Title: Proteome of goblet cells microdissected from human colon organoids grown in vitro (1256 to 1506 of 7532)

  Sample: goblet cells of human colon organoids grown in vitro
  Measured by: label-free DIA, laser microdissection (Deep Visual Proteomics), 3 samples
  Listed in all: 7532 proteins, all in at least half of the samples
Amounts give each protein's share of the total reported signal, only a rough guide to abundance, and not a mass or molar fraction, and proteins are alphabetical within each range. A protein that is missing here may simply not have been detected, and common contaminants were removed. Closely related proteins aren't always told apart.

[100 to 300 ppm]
  3-ketoacyl-CoA thiolase, peroxisomal (ACAA1)
  Short/branched chain specific acyl-CoA dehydrogenase, mitochondrial (ACADSB)
  Apoptotic chromatin condensation inducer in the nucleus (ACIN1)
  Cytoplasmic aconitate hydratase (ACO1)
  Long-chain-fatty-acid--CoA ligase 1 (ACSL1)
  Double-stranded RNA-specific adenosine deaminase (ADAR)
  Proteasomal ubiquitin receptor ADRM1 (ADRM1)
  Afadin (AFDN)
  Alkyldihydroxyacetonephosphate synthase, peroxisomal (AGPS)
  Aldo-keto reductase family 1 member B10 (AKR1B10)
  Methylmalonate-semialdehyde/malonate-semialdehyde dehydrogenase [acylating], mitochondrial (ALDH6A1)
  Ankyrin repeat and SAM domain-containing protein 4B (ANKS4B)
  AP-2 complex subunit sigma (AP2S1)
  Rho GTPase-activating protein 1 (ARHGAP1)
  Actin-related protein 2/3 complex subunit 1A (ARPC1A)
  Asparagine synthetase [glutamine-hydrolyzing] (ASNS)
  V-type proton ATPase subunit G 1 (ATP6V1G1)
  D-beta-hydroxybutyrate dehydrogenase, mitochondrial (BDH1)
  Flavin reductase (NADPH) (BLVRB)
  3'(2'),5'-bisphosphate nucleotidase 1 (BPNT1)
  Transcription factor BTF3 (BTF3)
  Transcription factor BTF3 homolog 4 (BTF3L4)
  eIF5-mimic protein 1 (BZW2)
  Calpain-2 catalytic subunit (CAPN2)
  Caveolae-associated protein 2 (CAVIN2)
  Cell division cycle and apoptosis regulator protein 1 (CCAR1)
  Cell division cycle 5-like protein (CDC5L)
  Cyclin-dependent kinase 11B (CDK11B)
  Centrosome-associated protein 350 (CEP350)
  Centrosomal protein of 85 kDa (CEP85)
  Anamorsin (CIAPIN1)
  ATP-dependent Clp protease proteolytic subunit, mitochondrial (CLPP)
  Clathrin light chain B (CLTB)
  Protein canopy homolog 2 (CNPY2)
  Collagen alpha-2(I) chain (COL1A2)
  Procollagen galactosyltransferase 1 (COLGALT1)
  Catechol O-methyltransferase (COMT)
  Coactosin-like protein (COTL1)
  Carnitine O-palmitoyltransferase 2, mitochondrial (CPT2)
  Crk-like protein (CRKL)
  Cysteine and glycine-rich protein 1 (CSRP1)
  Protein CutA (CUTA)
  Small ribosomal subunit protein mS29 (DAP3)
  DAZ-associated protein 1 (DAZAP1)
  ATP-dependent RNA helicase DDX18 (DDX18)
  Probable ATP-dependent RNA helicase DDX6 (DDX6)
  DENN domain-containing protein 4C (DENND4C)
  Density-regulated protein (DENR)
  H/ACA ribonucleoprotein complex subunit DKC1 (DKC1)
  Disks large homolog 1 (DLG1)
  DmX-like protein 1 (DMXL1)
  DnaJ homolog subfamily A member 1 (DNAJA1)
  DnaJ homolog subfamily C member 8 (DNAJC8)
  Dynamin-1-like protein (DNM1L)
  Cytoplasmic dynein 1 light intermediate chain 2 (DYNC1LI2)
  Dynein light chain roadblock-type 1 (DYNLRB1)
  Endothelial differentiation-related factor 1 (EDF1)
  EH domain-containing protein 2 (EHD2)
  Eukaryotic translation initiation factor 1A, Y-chromosomal (EIF1AY/EIF1AX)
  Eukaryotic translation initiation factor 4 gamma 2 (EIF4G2)
  Eukaryotic translation initiation factor 5B (EIF5B)
  Alpha-endosulfine (ENSA)
  Bifunctional epoxide hydrolase 2 (EPHX2)
  Endoplasmic reticulum metallopeptidase 1 (ERMP1)
  Junctional adhesion molecule A (F11R)
  Coagulation factor XIII A chain (F13A1)
  Constitutive coactivator of PPAR-gamma-like protein 1 (FAM120A)
  Protein FAM136A (FAM136A)
  Ras GTPase-activating protein-binding protein 2 (G3BP2)
  Polypeptide N-acetylgalactosaminyltransferase 12 (GALNT12)
  Growth/differentiation factor 15 (GDF15)
  Elongation factor G, mitochondrial (GFM1)
  Golgin subfamily B member 1 (GOLGB1)
  Golgi membrane protein 1 (GOLM1)
  Glycerol-3-phosphate dehydrogenase, mitochondrial (GPD2)
  Beta-hexosaminidase subunit beta (HEXB)
  Non-histone chromosomal protein HMG-14 (HMGN1)
  Heat shock-related 70 kDa protein 2 (HSPA2)
  E3 ubiquitin-protein ligase HUWE1 (HUWE1)
  Isopentenyl-diphosphate Delta-isomerase 1 (IDI1)
  Insulin-like growth factor 2 mRNA-binding protein 2 (IGF2BP2)
  Cation-independent mannose-6-phosphate receptor (IGF2R)
  Pro-interleukin-16 (IL16)
  U3 small nucleolar ribonucleoprotein protein IMP4 (IMP4)
  Inverted formin-2 (INF2)
  Importin-5 (IPO5)
  Importin-7 (IPO7)
  Interferon regulatory factor 2-binding protein 2 (IRF2BP2)
  Isochorismatase domain-containing protein 1 (ISOC1)
  Isovaleryl-CoA dehydrogenase, mitochondrial (IVD)
  BTB/POZ domain-containing protein KCTD14 (KCTD14)
  Importin subunit alpha-3 (KPNA4)
  GTPase KRas (KRAS)
  Kinectin (KTN1)
  La-related protein 1 (LARP1)
  L-lactate dehydrogenase A-like 6B (LDHAL6B)
  LEM domain-containing protein 2 (LEMD2)
  Leucine-rich repeat flightless-interacting protein 1 (LRRFIP1)
  Tyrosine-protein kinase Lyn (LYN)
  Core histone macro-H2A.2 (MACROH2A2)
  Protein mago nashi homolog (MAGOH)
  Microtubule-associated protein RP/EB family member 2 (MAPRE2)
  MARCKS-related protein (MARCKSL1)
  Methylcrotonoyl-CoA carboxylase beta chain, mitochondrial (MCCC2)
  DNA replication licensing factor MCM2 (MCM2)
  Methylmalonyl-CoA mutase, mitochondrial (MMUT)
  MOB kinase activator 1A (MOB1A)
  Large ribosomal subunit protein mL38 (MRPL38)
  Large ribosomal subunit protein mL43 (MRPL43)
  Ribosome-recycling factor, mitochondrial (MRRF)
  Metastasis-associated protein MTA2 (MTA2)
  Myotrophin (MTPN)
  Myosin-10 (MYH10)
  RNA cytidine acetyltransferase (NAT10)
  Protein NDRG2 (NDRG2)
  NADH dehydrogenase [ubiquinone] 1 alpha subcomplex subunit 6 (NDUFA6)
  NADH dehydrogenase [ubiquinone] 1 alpha subcomplex subunit 7 (NDUFA7)
  NADH dehydrogenase [ubiquinone] 1 beta subcomplex subunit 3 (NDUFB3)
  NADH dehydrogenase [ubiquinone] iron-sulfur protein 8, mitochondrial (NDUFS8)
  BOS complex subunit NOMO1 (NOMO1)
  Prolyl 4-hydroxylase subunit alpha-2 (P4HA2)
  Polyadenylate-binding protein 4 (PABPC4)
  Paladin (PALD1)
  Protein disulfide-isomerase A5 (PDIA5)
  Phosphatidylinositol-binding clathrin assembly protein (PICALM)
  1-phosphatidylinositol 4,5-bisphosphate phosphodiesterase beta-3 (PLCB3)
  Mitochondrial-processing peptidase subunit beta (PMPCB)
  Pinin (PNN)
  Serine/threonine-protein phosphatase 2A 55 kDa regulatory subunit B alpha isoform (PPP2R2A)
  Serine/threonine-protein phosphatase 6 regulatory subunit 2 (PPP6R2)
  5'-AMP-activated protein kinase catalytic subunit alpha-1 (PRKAA1)
  Pre-mRNA-processing factor 40 homolog A (PRPF40A)
  Ribose-phosphate pyrophosphokinase 2 (PRPS2)
  Phosphoserine aminotransferase (PSAT1)
  26S proteasome non-ATPase regulatory subunit 9 (PSMD9)
  Prostaglandin F2 receptor negative regulator (PTGFRN)
  Partner of Y14 and mago (PYM1)
  Dihydropteridine reductase (QDPR)
  E3 SUMO-protein ligase RanBP2 (RANBP2)
  Ran GTPase-activating protein 1 (RANGAP1)
  RNA-binding protein 3 (RBM3)
  Retinol dehydrogenase 11 (RDH11)
  DNA polymerase zeta catalytic subunit (REV3L)
  RING finger protein 39 (RNF39)
  Small ribosomal subunit protein eS17 (RPS17)
  Ribonucleoside-diphosphate reductase subunit M2 (RRM2)
  Ribosome biogenesis regulatory protein homolog (RRS1)
  RNA transcription, translation and transport factor protein (RTRAF)
  Protein S100-A16 (S100A16)
  Sorting and assembly machinery component 50 homolog (SAMM50)
  Histone deacetylase complex subunit SAP18 (SAP18)
  Lysosome membrane protein 2 (SCARB2)
  Sodium channel and clathrin linker 1 (SCLT1)
  Syndecan-1 (SDC1)
  Signal peptidase complex catalytic subunit SEC11A (SEC11A)
  Serpin B5 (SERPINB5)
  Serpin H1 (SERPINH1)
  Splicing factor 3B subunit 6 (SF3B6)
  Sideroflexin-3 (SFXN3)
  Serine hydroxymethyltransferase, cytosolic (SHMT1)
  Signal-induced proliferation-associated protein 1 (SIPA1)
  S-phase kinase-associated protein 1 (SKP1)
  Electrogenic aspartate/glutamate antiporter SLC25A13, mitochondrial (SLC25A13)
  Large neutral amino acids transporter small subunit 1 (SLC7A5)
  STE20-like serine/threonine-protein kinase (SLK)
  SWI/SNF-related matrix-associated actin-dependent regulator of chromatin subfamily D member 2 (SMARCD2)
  Structural maintenance of chromosomes protein 1A (SMC1A)
  SPARC-related modular calcium-binding protein 2 (SMOC2)
  U1 small nuclear ribonucleoprotein A (SNRPA)
  Signal peptidase complex subunit 1 (SPCS1)
  Kunitz-type protease inhibitor 1 (SPINT1)
  Squalene monooxygenase (SQLE)
  Signal recognition particle receptor subunit alpha (SRPRA)
  Serine/arginine-rich splicing factor 10 (SRSF10)
  Suppressor of tumorigenicity 14 protein (ST14)
  Signal transducer and activator of transcription 1-alpha/beta (STAT1)
  Syntaxin-7 (STX7)
  Succinate--CoA ligase [ADP-forming] subunit beta, mitochondrial (SUCLA2)
  Synapse-associated protein 1 (SYAP1)
  Tubulin-folding cofactor B (TBCB)
  Mitochondrial import inner membrane translocase subunit Tim8 B (TIMM8B)
  Tight junction protein 1 (TJP1)
  Transmembrane 9 superfamily member 3 (TM9SF3)
  Transmembrane protein 205 (TMEM205)
  Transmembrane protein 33 (TMEM33)
  182 kDa tankyrase-1-binding protein (TNKS1BP1)
  TP53-binding protein 1 (TP53BP1)
  Tripeptidyl-peptidase 2 (TPP2)
  Transformer-2 protein homolog alpha (TRA2A)
  Trafficking protein particle complex subunit 3 (TRAPPC3)
  Tumor susceptibility gene 101 protein (TSG101)
  Thiosulfate:glutathione sulfurtransferase (TSTD1)
  Tubulin beta-6 chain (TUBB6)
  Tubulin gamma-1 chain (TUBG1)
  Terminal uridylyltransferase 4 (TUT4)
  Thioredoxin domain-containing protein 12 (TXNDC12)
  E3 ubiquitin-protein ligase UBR4 (UBR4)
  Ubiquitin carboxyl-terminal hydrolase isozyme L5 (UCHL5)
  Ubiquitin-fold modifier 1 (UFM1)
  Harmonin (USH1C)
  Vesicle-associated membrane protein 5 (VAMP5)
  Vasodilator-stimulated phosphoprotein (VASP)
  Non-selective voltage-gated ion channel VDAC3 (VDAC3)
  Vacuolar protein sorting-associated protein 33B (VPS33B)
  Zinc finger CCCH-type antiviral protein 1 (ZC3HAV1)
  BUB3-interacting and GLEBS motif-containing protein ZNF207 (ZNF207)

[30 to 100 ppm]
  Complex I assembly factor ACAD9, mitochondrial (ACAD9)
  BAG family molecular chaperone regulator 2 (BAG2)
  Probable cysteine--tRNA ligase, mitochondrial (CARS2)
  Citron Rho-interacting kinase (CIT)
  Calponin-2 (CNN2)
  Bifunctional coenzyme A synthase (COASY)
  Dynactin subunit 1 (DCTN1)
  Probable ATP-dependent RNA helicase DDX23 (DDX23)
  Cytoplasmic dynein 1 light intermediate chain 1 (DYNC1LI1)
  Eukaryotic translation initiation factor 2A (EIF2A)
  Ephrin type-B receptor 2 (EPHB2)
  Exocyst complex component 4 (EXOC4)
  Protein flightless-1 homolog (FLII)
  Galactokinase (GALK1)
  Glycerol-3-phosphate dehydrogenase 1-like protein (GPD1L)
  G-rich sequence factor 1 (GRSF1)
  Immunoglobulin-binding protein 1 (IGBP1)
  Intelectin-1 (ITLN1)
  Corrinoid adenosyltransferase MMAB (MMAB)
  Large ribosomal subunit protein mL37 (MRPL37)
  Small ribosomal subunit protein uS2m (MRPS2)
  NADH dehydrogenase [ubiquinone] 1 alpha subcomplex subunit 5 (NDUFA5)
  NADH dehydrogenase [ubiquinone] iron-sulfur protein 6, mitochondrial (NDUFS6)
  ADP-sugar pyrophosphatase (NUDT5)
  Nuclear transport factor 2 (NUTF2)
  Serine/threonine-protein kinase PAK 1 (PAK1)
  Protein mono-ADP-ribosyltransferase PARP4 (PARP4)
  Programmed cell death protein 5 (PDCD5)
  Phosphopentomutase (PGM2)
  Peptidyl-prolyl cis-trans isomerase F, mitochondrial (PPIF)
  Protein phosphatase 1 regulatory subunit 7 (PPP1R7)
  Peroxiredoxin-like 2A (PRXL2A)
  Ras-related protein Rab-21 (RAB21)
  Rho-associated protein kinase 2 (ROCK2)
  Protein scribble homolog (SCRIB)
  45 kDa calcium-binding protein (SDF4)
  Splicing factor 3B subunit 4 (SF3B4)
  Adenosine 3'-phospho 5'-phosphosulfate transporter 1 (SLC35B2)
  SWI/SNF-related matrix-associated actin-dependent regulator of chromatin subfamily A member 5 (SMARCA5)
  Serine/arginine-rich splicing factor 4 (SRSF4)
  STE20/SPS1-related proline-alanine-rich protein kinase (STK39)
  Transient receptor potential cation channel subfamily M member 4 (TRPM4)
  Titin (TTN)
  Ubiquitin-conjugating enzyme E2 K (UBE2K)
  von Willebrand factor A domain-containing protein 8 (VWA8)